== GLO3 (ADP-ribosylation factor GTPase-activating protein), Candida albicans ==

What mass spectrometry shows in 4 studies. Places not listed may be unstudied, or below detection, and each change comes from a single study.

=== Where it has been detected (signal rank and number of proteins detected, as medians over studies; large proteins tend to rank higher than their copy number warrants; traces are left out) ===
- cultured cells | #1100 of 3600 (3 studies, 600 to 1100)
- bone marrow-derived macrophages (Mus musculus with Candida albicans) | #2500 of 9300 (1 study)

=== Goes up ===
- Lee medium vs YNB minimal medium, in Candida albicans SC5314 cells: 2.1x (n=4)